Gallus gallus RRP7 domain-containing protein (RRP7A) [A0A1L1RS10]

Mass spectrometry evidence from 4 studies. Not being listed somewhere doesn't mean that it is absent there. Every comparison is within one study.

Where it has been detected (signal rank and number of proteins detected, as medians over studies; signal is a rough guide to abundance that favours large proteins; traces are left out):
DT40 cells	rank 1500 of 5100 (2 studies, 1400 to 1600)
chondrogenic micromass culture	rank 1900 of 5900 (1 study)
bursa of Fabricius (Gallus gallus with Reticuloendotheliosis virus)	rank 3600 of 5600 (1 study)

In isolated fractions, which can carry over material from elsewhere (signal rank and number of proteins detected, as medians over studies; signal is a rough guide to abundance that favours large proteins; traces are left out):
DT40 cells, chromatin	rank 780 of 4200 (1 study)

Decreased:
day 15 vs day 1 of chondrogenic culture [chondrogenic micromass cultures from chicken embryonic limb bud chondroprogenitor cells]: 2.1-fold (n=3)
day 6 vs day 1 of chondrogenic culture [chondrogenic micromass cultures from chicken embryonic limb bud chondroprogenitor cells]: 2.5-fold (n=3)